# Osmosensitive cation channel TMEM63C (TMEM63C), Homo sapiens [Q9P1W3]

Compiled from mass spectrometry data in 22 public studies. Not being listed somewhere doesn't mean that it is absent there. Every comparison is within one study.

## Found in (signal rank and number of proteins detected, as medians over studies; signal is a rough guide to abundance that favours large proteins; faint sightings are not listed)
- pancreatic islets; #1600 of 6900 (1 study)
- iPSC-derived cortical neurons; #2100 of 4600 (1 study)
- NB1 cells; #3200 of 6700 (1 study)
- MCF10A cells; #3200 of 6300 (1 study)
- COR-L24 cells; #4200 of 8500 (1 study)
- hippocampus; #3500 of 5300 (1 study)
- CA1 region of hippocampus; #3600 of 5300 (1 study)
- white matter; #4100 of 6900 (1 study)
- prefrontal cortex; #5300 of 8500 (1 study)
- D283 Med cells; #5700 of 9600 (1 study)
- NCI-H660 cells; #5700 of 9500 (1 study)
- Merkel cell carcinoma xenograft tumor (Homo sapiens with Mus musculus); #6200 of 11000 (1 study)

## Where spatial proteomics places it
- plasma membrane; iNeurons

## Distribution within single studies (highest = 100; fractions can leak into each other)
- SK-BR-3 cells 100, HCC70 cells 58, HCC1954 cells 49, LCC2 cells 40, down to MCF7 cells 28
- HCC1419 cells 100, MDA-MB-157 cells 53, HCC38 cells 23, BT-20 cells 18, down to CAL-51 cells 14
- MDA-MB-453 cells 100, SUM185PE cells 67, HCC2157 cells 47, HCC1599 cells 44, down to HCC1937 cells 36
- COG-LL-319h cells 100, COG-LL-402h cells 96, A3 cells 89, RCH-ACV cells 73, down to LC4-1 cells 4
- COR-L24 cells 100, TT cells 21, KYSE-270 cells 2

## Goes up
- cortical organoids (IDMA medium) vs undifferentiated iPSCs, in 10-week cortical organoids differentiated from human induced pluripotent stem cells vs human induced pluripotent stem cells (UCLiOO017-A-1 line): quantified only in IDMA organoid (n=3)
- cortical organoids (BrainPhys medium) vs undifferentiated iPSCs, in 10-week cortical organoids differentiated from human induced pluripotent stem cells vs human induced pluripotent stem cells (UCLiOO017-A-1 line): quantified only in BrainPhys organoid (n=3)
- Ngn2-induced neurons (18 days) vs hiPSCs, in human hiPSC-derived Ngn2-induced neurons vs human hiPSCs: quantified only in iN neurons (n=2)
- day 1 vs day 0 of neuronal differentiation, in H9 human embryonic stem cells differentiating into induced neurons by NGN2 induction: 2.7× (n=2)
- day 2 vs day 0 of neuronal differentiation, in H9 human embryonic stem cells differentiating into induced neurons by NGN2 induction: 2.6× (n=2)
- day 6 vs day 0 of neuronal differentiation, in H9 human embryonic stem cells differentiating into induced neurons by NGN2 induction: 1.7× (n=2)
- day 8 vs day 0 of neuronal differentiation, in H9 human embryonic stem cells differentiating into induced neurons by NGN2 induction: 2.3× (n=2); this study has 2 more such comparisons
- TA shRNA knockdown vs no knockdown, both with doxycycline for 9 days, in human WaGa Merkel cell carcinoma cells: 2× (n=3)

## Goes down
- CL1-5 cell line vs CL1-0 cell line, in membrane proteins from human lung adenocarcinoma cell lines: quantified only in CL1-0 (n=3)
- squamous cell carcinoma vs adenocarcinoma, in early-stage non-small cell lung cancer tumours: 1.3× (n=32)

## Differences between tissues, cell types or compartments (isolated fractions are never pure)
- density fraction 4 (endo-lysosomal-enriched EVs) vs fraction 1 (plasma membrane-enriched EVs), in extracellular vesicles isolated by density gradient from postmortem brain tissue of individuals with Alzheimer's disease: 3× higher (n=8)
- density fraction 7 (mitochondria-enriched EVs) vs fraction 4 (endo-lysosomal-enriched EVs), in extracellular vesicles isolated by density gradient from postmortem brain tissue of individuals with Alzheimer's disease: 2.9× lower (n=8)
- islets vs exocrine tissue, non-pregnant, in Homo sapiens: 12× higher (n=6)